== CELE_E02D9.1 K Homology domain-containing protein, Caenorhabditis elegans ==

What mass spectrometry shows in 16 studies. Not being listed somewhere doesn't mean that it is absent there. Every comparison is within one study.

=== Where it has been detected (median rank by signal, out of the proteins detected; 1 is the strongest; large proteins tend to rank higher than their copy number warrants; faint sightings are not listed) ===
whole body	rank 740 of 5100 (5 studies, 570 to 970)
dauer larva	rank 700 of 3100 (1 study)
whole organism	rank 920 of 4100 (6 studies, 320 to 1700)
larva	rank 860 of 3300 (1 study)
L4 larva	rank 690 of 1700 (1 study)
whole animal	rank 1300 of 4700 (2 studies, 1200 to 1400)
young adult	rank 3200 of 5400 (1 study)

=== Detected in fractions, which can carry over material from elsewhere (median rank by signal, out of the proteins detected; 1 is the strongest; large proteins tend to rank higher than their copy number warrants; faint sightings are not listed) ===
whole animal, insoluble fraction	rank 600 of 3900 (1 study)
whole animal, polysomes	rank 540 of 2900 (1 study)

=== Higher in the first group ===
day 6 vs day 0, wild type — insoluble protein aggregates from Caenorhabditis elegans — 2.2-fold (n=3)

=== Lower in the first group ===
day 5 vs day 1 of adulthood, wild type — whole adult C. elegans worms — 1.6-fold (n=4)
day 15 vs day 1 of adulthood, wild type — whole adult C. elegans worms — 1.6-fold (n=4)

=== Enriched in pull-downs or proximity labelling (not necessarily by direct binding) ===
UV-crosslinked vs non-crosslinked oligo(dT) capture, wild type — oligo(dT) pull-downs from young adult wild-type Caenorhabditis elegans worms — 18-fold (n=2)
UV-crosslinked vs non-crosslinked oligo(dT) capture, vhl-1(ok161) mutant — oligo(dT) pull-downs from young adult vhl-1(ok161) mutant Caenorhabditis elegans worms — 7.9-fold (n=2)